## TG 28:1_18:1_18:1

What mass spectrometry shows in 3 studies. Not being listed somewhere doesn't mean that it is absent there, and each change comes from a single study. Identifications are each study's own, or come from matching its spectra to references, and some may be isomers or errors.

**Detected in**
* skeletal muscle (Danio rerio) [1 study]
* superior frontal grey matter (Homo sapiens) [1 study]
* superior frontal white matter (Homo sapiens) [1 study]
* superior parietal grey matter (Homo sapiens) [1 study]
* superior parietal white matter (Homo sapiens) [1 study]
* MIA PaCa-2 cells (Homo sapiens) [1 study]